== Chaetomium thermophilum CTHT_0020330 (TOG domain-containing protein) ==

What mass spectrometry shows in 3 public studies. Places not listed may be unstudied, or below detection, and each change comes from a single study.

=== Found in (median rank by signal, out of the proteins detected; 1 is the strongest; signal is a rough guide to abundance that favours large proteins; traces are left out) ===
- mycelium — #850 of 3700 (1 study)
- cultured cells — #1100 of 5000 (1 study)

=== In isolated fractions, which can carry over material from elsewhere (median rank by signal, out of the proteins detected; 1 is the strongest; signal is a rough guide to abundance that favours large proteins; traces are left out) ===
- cultured cells, high-molecular-weight SEC fractions — #590 of 3000 (1 study)